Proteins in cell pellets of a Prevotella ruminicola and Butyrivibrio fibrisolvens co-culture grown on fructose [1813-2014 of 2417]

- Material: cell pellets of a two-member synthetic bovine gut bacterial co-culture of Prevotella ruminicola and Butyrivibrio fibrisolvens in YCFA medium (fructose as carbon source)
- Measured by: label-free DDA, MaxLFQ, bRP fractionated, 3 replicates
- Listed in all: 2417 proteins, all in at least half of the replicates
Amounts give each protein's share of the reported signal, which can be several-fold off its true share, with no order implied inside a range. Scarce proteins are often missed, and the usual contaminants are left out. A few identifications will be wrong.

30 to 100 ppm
- CS1B02G011000.1.cds1
- CS1B02G189400.1.cds1
- CS7B02G148000.1
- CS7B02G350400.1
- CS7D02G031800.1.cds1
- SHH03082.1 (queuine tRNA-ribosyltransferase) from Butyrivibrio fibrisolvens
- SHH03784.1 (DNA segregation ATPase FtsK/SpoIIIE, S-DNA-T family) from Butyrivibrio fibrisolvens
- SHH03867.1 (glutamate 5-kinase) from Butyrivibrio fibrisolvens
- SHH12339.1 (beta-galactosidase) from Butyrivibrio fibrisolvens
- SHH12516.1 (ribonuclease R) from Butyrivibrio fibrisolvens
- SHH13639.1 (Glycerol-3-phosphate responsive antiterminator (mRNA-binding)) from Butyrivibrio fibrisolvens
- SHH42572.1 (radical SAM additional 4Fe4S-binding SPASM domain-containing protein) from Butyrivibrio fibrisolvens
- SHH43112.1 (FRG domain-containing protein) from Butyrivibrio fibrisolvens
- SHH43655.1 (GTP-binding protein LepA) from Butyrivibrio fibrisolvens
- SHH44933.1 (Isopentenyldiphosphate isomerase) from Butyrivibrio fibrisolvens
- SHH45174.1 (L-ascorbate metabolism protein UlaG, beta-lactamase superfamily) from Butyrivibrio fibrisolvens
- SHH47168.1 (hypothetical protein SAMN02745229_00521) from Butyrivibrio fibrisolvens
- SHH54242.1 (stage V sporulation protein D (sporulation-specific penicillin-binding protein)) from Butyrivibrio fibrisolvens
- SHH66913.1 (spermidine synthase) from Butyrivibrio fibrisolvens
- SHH67197.1 (Carbohydrate binding module (family 6)) from Butyrivibrio fibrisolvens
- SHH68108.1 (aminotransferase) from Butyrivibrio fibrisolvens
- SHH69867.1 (agmatine deiminase) from Butyrivibrio fibrisolvens
- SHH70028.1 (RNA polymerase sigma-70 factor, ECF subfamily) from Butyrivibrio fibrisolvens
- SHH82556.1 (MoxR-like ATPase) from Butyrivibrio fibrisolvens
- SHH83542.1 (chorismate mutase) from Butyrivibrio fibrisolvens
- SHH84140.1 (DNA-binding transcriptional regulator, MarR family) from Butyrivibrio fibrisolvens
- SHH85822.1 (Lysophospholipase L1) from Butyrivibrio fibrisolvens
- SHH87683.1 (Zinc dependent phospholipase C) from Butyrivibrio fibrisolvens
- SHH88411.1 (ABC-2 type transport system permease protein) from Butyrivibrio fibrisolvens
- SHH88706.1 (DNA mismatch repair protein MutL) from Butyrivibrio fibrisolvens
- SHH88871.1 (penicillin-binding protein 2) from Butyrivibrio fibrisolvens
- SHH90006.1 (Dynamin family protein) from Butyrivibrio fibrisolvens
- SHH93306.1 (hypothetical protein SAMN02745229_01215) from Butyrivibrio fibrisolvens
- SHH94075.1 (hypothetical protein SAMN02745229_01249) from Butyrivibrio fibrisolvens
- SHI03572.1 (Glycosyltransferase involved in cell wall bisynthesis) from Butyrivibrio fibrisolvens
- SHI03612.1 (hypothetical protein SAMN02745229_01340) from Butyrivibrio fibrisolvens
- SHI04187.1 (Glycosyltransferase, GT2 family) from Butyrivibrio fibrisolvens
- SHI04405.1 (DNA replication protein DnaC) from Butyrivibrio fibrisolvens
- SHI04586.1 (Spore germination protein YaaH) from Butyrivibrio fibrisolvens
- SHI11147.1 (hypothetical protein SAMN02745229_01469) from Butyrivibrio fibrisolvens
- SHI11636.1 (Negative regulator of genetic competence, sporulation and motility) from Butyrivibrio fibrisolvens
- SHI11783.1 (DNA primase) from Butyrivibrio fibrisolvens
- SHI11820.1 (hydrogenase nickel incorporation protein HypB) from Butyrivibrio fibrisolvens
- SHI12637.1 (hypothetical protein SAMN02745229_01549) from Butyrivibrio fibrisolvens
- SHI15143.1 (homoserine O-succinyltransferase) from Butyrivibrio fibrisolvens
- SHI15188.1 (DNA-binding transcriptional regulator, MarR family) from Butyrivibrio fibrisolvens
- SHI15632.1 (flagellar motor switch protein FliG) from Butyrivibrio fibrisolvens
- SHI15765.1 (fructuronate reductase) from Butyrivibrio fibrisolvens
- SHI16710.1 (beta-galactosidase) from Butyrivibrio fibrisolvens
- SHI17479.1 (hypothetical protein SAMN02745229_01859) from Butyrivibrio fibrisolvens
- SHI17545.1 (N6-L-threonylcarbamoyladenine synthase) from Butyrivibrio fibrisolvens
- SHI17771.1 (diguanylate cyclase (GGDEF) domain-containing protein) from Butyrivibrio fibrisolvens
- SHI17812.1 (HDIG domain-containing protein) from Butyrivibrio fibrisolvens
- SHI18432.1 (ATPase components of ABC transporters with duplicated ATPase domains) from Butyrivibrio fibrisolvens
- SHI18556.1 (Beta-lactamase superfamily domain-containing protein) from Butyrivibrio fibrisolvens
- SHI18616.1 (dihydroneopterin aldolase / 2-amino-4-hydroxy-6-hydroxymethyldihydropteridine diphosphokinase) from Butyrivibrio fibrisolvens
- SHI18809.1 (Histidinol-phosphate/aromatic aminotransferase or cobyric acid decarboxylase) from Butyrivibrio fibrisolvens
- SHI19981.1 (pectinesterase) from Butyrivibrio fibrisolvens
- SHI20403.1 (YbbR domain-containing protein) from Butyrivibrio fibrisolvens
- SHI20489.1 (Excinuclease ABC subunit B) from Butyrivibrio fibrisolvens
- SHI20589.1 (putative protease) from Butyrivibrio fibrisolvens
- SHI20696.1 (thiamine biosynthesis protein ThiI) from Butyrivibrio fibrisolvens
- SHI20843.1 (DNA replication and repair protein RecR) from Butyrivibrio fibrisolvens
- SHI21986.1 (Putative restriction endonuclease) from Butyrivibrio fibrisolvens
- SHI22010.1 (Putative adhesin) from Butyrivibrio fibrisolvens
- SHI22187.1 (SatD family (SatD)) from Butyrivibrio fibrisolvens
- SHI22394.1 (Condensation domain-containing protein) from Butyrivibrio fibrisolvens
- SHI22830.1 (Uncharacterized membrane protein YfhO) from Butyrivibrio fibrisolvens
- SHI23171.1 (16S rRNA pseudouridine516 synthase) from Butyrivibrio fibrisolvens
- SHI23265.1 (radical SAM-linked protein) from Butyrivibrio fibrisolvens
- SHI24000.1 (DNA-binding response regulator, OmpR family, contains REC and winged-helix (wHTH) domain) from Butyrivibrio fibrisolvens
- SHI24423.1 (PilZ domain-containing protein) from Butyrivibrio fibrisolvens
- SHI25025.1 (Transcriptional regulator, contains XRE-family HTH domain) from Butyrivibrio fibrisolvens
- SHI25252.1 (Uncharacterized membrane-anchored protein YitT, contains DUF161 and DUF2179 domains) from Butyrivibrio fibrisolvens
- SHI25301.1 (ABC-type multidrug transport system, ATPase component) from Butyrivibrio fibrisolvens
- SHI25315.1 (alanyl-tRNA synthetase) from Butyrivibrio fibrisolvens
- SHI26106.1 (hypothetical protein SAMN02745229_02526) from Butyrivibrio fibrisolvens
- SHI26131.1 (UDP-N-acetylglucosamine-N-acetylmuramylpentapeptide N-acetylglucosamine transferase) from Butyrivibrio fibrisolvens
- SHI27677.1 (hypothetical protein SAMN02745229_02661) from Butyrivibrio fibrisolvens
- SHI28872.1 (ornithine carbamoyltransferase) from Butyrivibrio fibrisolvens
- SHI31434.1 (glucose-1-phosphate cytidylyltransferase) from Butyrivibrio fibrisolvens
- SHI33128.1 (Sugar phosphate isomerase/epimerase) from Butyrivibrio fibrisolvens
- SHI33166.1 (RmlD substrate binding domain-containing protein) from Butyrivibrio fibrisolvens
- SHI33250.1 (FAD dependent oxidoreductase) from Butyrivibrio fibrisolvens
- SHI34596.1 (Guanylate kinase) from Butyrivibrio fibrisolvens
- SHI34827.1 (16S rRNA (cytidine1402-2'-O)-methyltransferase) from Butyrivibrio fibrisolvens
- SHI35931.1 (beta-glucosidase) from Butyrivibrio fibrisolvens
- SHI37999.1 (hypothetical protein SAMN02745229_02986) from Butyrivibrio fibrisolvens
- SHI38237.1 (4-O-beta-D-mannosyl-D-glucose phosphorylase) from Butyrivibrio fibrisolvens
- SHI39250.1 (GntR family transcriptional regulator) from Butyrivibrio fibrisolvens
- SHI40031.1 (molecular chaperone DnaJ) from Butyrivibrio fibrisolvens
- SHI43266.1 (Polygalacturonase) from Butyrivibrio fibrisolvens
- SHI47562.1 (Cd2+/Zn2+-exporting ATPase) from Butyrivibrio fibrisolvens
- SHI49161.1 (DNA-binding transcriptional regulator, MarR family) from Butyrivibrio fibrisolvens
- SHI50315.1 (ribonucleoside-triphosphate reductase class III catalytic subunit) from Butyrivibrio fibrisolvens
- SHI55519.1 (Ig-like domain (group 3)) from Butyrivibrio fibrisolvens
- SHI59160.1 (tRNA pseudouridine55 synthase) from Butyrivibrio fibrisolvens
- SHI59895.1 (transcriptional regulator, ArgR family) from Butyrivibrio fibrisolvens
- SHI60124.1 (23S rRNA (uracil-5-)-methyltransferase RumA) from Butyrivibrio fibrisolvens
- SHI63044.1 (EDD domain protein, DegV family) from Butyrivibrio fibrisolvens
- SHI72841.1 (serine O-acetyltransferase) from Butyrivibrio fibrisolvens
- SHI78446.1 (protein of unknown function) from Butyrivibrio fibrisolvens
- SHI86263.1 (hypothetical protein SAMN02745229_03744) from Butyrivibrio fibrisolvens
- SHI88957.1 (Glycosyl transferase family 2) from Butyrivibrio fibrisolvens
- SHI94580.1 (diaminopimelate decarboxylase) from Butyrivibrio fibrisolvens
- SHI94671.1 (Glycosyltransferase involved in cell wall bisynthesis) from Butyrivibrio fibrisolvens
- SHI94845.1 (hypothetical protein SAMN02745229_03879) from Butyrivibrio fibrisolvens
- SHI94927.1 (uncharacterized protein SAMN02745229_03881) from Butyrivibrio fibrisolvens
- SHI95015.1 (hypothetical protein SAMN02745229_03883) from Butyrivibrio fibrisolvens
- SHI97044.1 (hypothetical protein SAMN02745229_03913) from Butyrivibrio fibrisolvens
- SHI97263.1 (DNA-damage-inducible protein J) from Butyrivibrio fibrisolvens
- SHI99169.1 (Acetyltransferase (isoleucine patch superfamily)) from Butyrivibrio fibrisolvens
- SHJ07803.1 (Acetyltransferase (GNAT) family protein) from Butyrivibrio fibrisolvens
- SHJ10340.1 (ATP-binding cassette, subfamily B) from Butyrivibrio fibrisolvens
- WP_013062991.1 (YihA family ribosome biogenesis GTP-binding protein)
- WP_013063015.1 (dTDP-glucose 4,6-dehydratase) from Prevotella ruminicola
- WP_013063096.1 (TonB-dependent receptor) from Prevotella ruminicola
- WP_013063146.1 (gliding motility protein GldM) from Prevotella ruminicola
- WP_013063158.1 (outer membrane beta-barrel protein) from Prevotella ruminicola
- WP_013063168.1 (gliding motility protein GldN) from Prevotella ruminicola
- WP_013063209.1 (U32 family peptidase) from Prevotella ruminicola
- WP_013063321.1 (DNA repair protein RadA)
- WP_013063353.1 (3-isopropylmalate dehydratase large subunit) from Prevotella ruminicola
- WP_013063406.1 (alpha-N-acetylglucosaminidase) from Prevotella ruminicola
- WP_013063431.1 (S-adenosylmethionine:tRNA ribosyltransferase-isomerase) from Prevotella ruminicola
- WP_013063432.1 (TonB-dependent receptor) from Prevotella ruminicola
- WP_013063469.1 (L-rhamnose isomerase) from Prevotella ruminicola
- WP_013063474.1 (sialic acid-specific 9-O-acetylesterase-like protein) from Prevotella ruminicola
- WP_013063515.1 (thymidylate synthase)
- WP_013063536.1 (serine acetyltransferase)
- WP_013063596.1 (UDP-N-acetylmuramoyl-L-alanyl-D-glutamate--2,6-diaminopimelate ligase) from Prevotella ruminicola
- WP_013063626.1 (ROK family protein)
- WP_013063646.1 (peptide chain release factor 2)
- WP_013063690.1 (MCE family protein) from Prevotella ruminicola
- WP_013063700.1 (RagB/SusD family nutrient uptake outer membrane protein)
- WP_013063730.1 (porin family protein) from Prevotella ruminicola
- WP_013063765.1 (response regulator transcription factor) from Prevotella ruminicola
- WP_013063830.1 (GTP cyclohydrolase I FolE)
- WP_013063837.1 (kinase) from Prevotella ruminicola
- WP_013063921.1 (uroporphyrinogen-III synthase)
- WP_013064067.1 (hypothetical protein)
- WP_013064206.1 (hypothetical protein)
- WP_013064349.1 (RagB/SusD family nutrient uptake outer membrane protein) from Prevotella ruminicola
- WP_013064375.1 (hypothetical protein) from Prevotella ruminicola
- WP_013064420.1 (sigma-70 family RNA polymerase sigma factor)
- WP_013064467.1 (DUF4435 domain-containing protein) from Prevotella ruminicola
- WP_013064499.1 (glutamate synthase subunit beta) from Prevotella ruminicola
- WP_013064500.1 (ATP-binding cassette domain-containing protein)
- WP_013064503.1 (AMP-binding protein)
- WP_013064516.1 (helix-turn-helix domain-containing protein) from Prevotella ruminicola
- WP_013064526.1 (bifunctional phosphoribosyl-AMP cyclohydrolase/phosphoribosyl-ATP diphosphatase HisIE)
- WP_013064560.1 (histidine-type phosphatase) from Prevotella ruminicola
- WP_013064617.1 (peptide deformylase)
- WP_013064619.1 (dihydropteroate synthase)
- WP_013064690.1 (phenylacetate--CoA ligase) from Prevotella ruminicola
- WP_013064730.1 (pyridoxal phosphate-dependent aminotransferase)
- WP_013064753.1 (TIGR00730 family Rossman fold protein)
- WP_013064762.1 (CTP synthase) from Prevotella ruminicola
- WP_013064861.1 (PaaI family thioesterase)
- WP_013065004.1 (gluconate 5-dehydrogenase)
- WP_013065014.1 (esterase) from Prevotella ruminicola
- WP_013065075.1 (beta-galactosidase) from Prevotella ruminicola
- WP_013065081.1 (response regulator transcription factor)
- WP_013065083.1 (hypothetical protein) from Prevotella ruminicola
- WP_013065131.1 (TetR/AcrR family transcriptional regulator)
- WP_013065135.1 (tetratricopeptide repeat protein) from Prevotella ruminicola
- WP_013065196.1 (pyridoxal phosphate-dependent aminotransferase)
- WP_013065219.1 (lipoprotein) from Prevotella ruminicola
- WP_013065228.1 (amino acid-binding protein)
- WP_013065397.1 (cysteine--tRNA ligase) from Prevotella ruminicola
- WP_013065475.1 (hypothetical protein) from Prevotella ruminicola
- WP_013065484.1 (glutaredoxin)
- WP_013065512.1 (L-ribulose-5-phosphate 4-epimerase)
- WP_013065634.1 (TolC family protein) from Prevotella ruminicola
- WP_013065656.1 (neutral zinc metallopeptidase) from Prevotella ruminicola
- WP_013065692.1 (PP2C family protein-serine/threonine phosphatase) from Prevotella ruminicola
- WP_013065702.1 (sigma-54-dependent Fis family transcriptional regulator) from Prevotella ruminicola
- WP_013065706.1 (aminotransferase class III-fold pyridoxal phosphate-dependent enzyme)
- WP_013065736.1 (electron transport complex subunit RsxC) from Prevotella ruminicola
- WP_028902714.1 (thioredoxin-dependent thiol peroxidase)
- WP_028906408.1 (DUF3108 domain-containing protein)
- WP_028907204.1 (3-deoxy-8-phosphooctulonate synthase)
- WP_033151324.1 (hypothetical protein)
- WP_041385551.1 (hypothetical protein) from Prevotella ruminicola
- WP_041385578.1 (helix-turn-helix transcriptional regulator) from Prevotella ruminicola
- WP_041385600.1 (protein kinase) from Prevotella ruminicola
- WP_041385636.1 (type I methionyl aminopeptidase)
- WP_041385777.1 (biosynthetic-type acetolactate synthase large subunit) from Prevotella ruminicola
- WP_041385992.1 (4-alpha-glucanotransferase) from Prevotella ruminicola
- WP_041386069.1 (hypothetical protein) from Prevotella ruminicola
- WP_041386261.1 (quinolinate synthase NadA)
- WP_041386318.1 (TonB-dependent receptor) from Prevotella ruminicola
- WP_041386363.1 (type I pullulanase) from Prevotella ruminicola
- WP_041386582.1 (tRNA (N(6)-L-threonylcarbamoyladenosine(37)-C(2))-methylthiotransferase MtaB)
- WP_041386789.1 (glycosyl hydrolase) from Prevotella ruminicola
- WP_049769142.1 (hypothetical protein) from Prevotella ruminicola
- WP_080517192.1 (hypothetical protein) from Prevotella ruminicola
- WP_080517214.1 (hypothetical protein) from Prevotella ruminicola
- WP_143040035.1 (hypothetical protein) from Prevotella ruminicola
- WP_143040095.1 (M15 family metallopeptidase)
- WP_143040124.1 (acetyl xylan esterase) from Prevotella ruminicola
- WP_143040127.1 (beta-glucosidase) from Prevotella ruminicola